Title: Homo sapiens B4GALNT2 – Beta-1,4 N-acetylgalactosaminyltransferase 2

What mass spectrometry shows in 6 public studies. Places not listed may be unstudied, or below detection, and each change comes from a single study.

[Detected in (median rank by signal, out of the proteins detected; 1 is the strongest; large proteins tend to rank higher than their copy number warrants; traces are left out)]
  colon goblet cells	#1800 of 6800 (1 study)
  GP2d cells	#2100 of 6200 (1 study)
  colon mucosa	#2400 of 4200 (1 study)
  transplanted colon organoids	#3900 of 6700 (1 study)

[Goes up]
  signet ring carcinoma cells vs non-cancerous epithelial cells, in laser-microdissected cells from formalin-fixed prostate tissue of a patient with signet ring cell carcinoma: quantified only in signet ring cells (n=3)

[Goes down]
  22Rv1 prostate cancer cells vs benign RWPE-1 cells, both in MEM, in human 22Rv1 prostate cancer cells vs human RWPE-1 benign prostate epithelial cells: 4.6x (n=3)
  colon tumour vs non-tumour mucosa, in extracellular vesicles isolated from the interstitium of human colon tissue: 5x (n=10)
  inflamed Crohn's disease vs non-IBD control, in colon mucosa from surgical resections of humans: 3.6x (n=8)
  LNCaP prostate cancer cells vs benign RWPE-1 cells, both in MEM, in human LNCaP prostate cancer cells vs human RWPE-1 benign prostate epithelial cells: 2.6x (n=3)
  PC3 prostate cancer cells vs benign RWPE-1 cells, both in MEM, in human PC3 prostate cancer cells vs human RWPE-1 benign prostate epithelial cells: quantified only in RWPE-1 MEM (n=3)
  KSFM vs MEM culture medium in RWPE-1 cells, in human RWPE-1 benign prostate epithelial cells: 2x (n=3)